## PF3D7_0304100 (Inner membrane complex protein 1e, putative), Plasmodium falciparum

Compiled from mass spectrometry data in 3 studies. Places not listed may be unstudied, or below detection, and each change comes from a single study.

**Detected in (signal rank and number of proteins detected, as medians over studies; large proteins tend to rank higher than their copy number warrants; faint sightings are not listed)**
- gametocytes  #1900 of 4300 (1 study)
- cultured cells  #2400 of 3500 (1 study)

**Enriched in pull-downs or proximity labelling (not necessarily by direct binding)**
- PhIL1-BirA-GFP with biotin vs wild-type 3D7 with biotin — streptavidin pull-downs from Plasmodium falciparum PfPhIL1-BirA-GFP blood-stage parasites vs streptavidin pull-downs from Plasmodium falciparum 3D7 blood-stage parasites — 4.9× (n=2)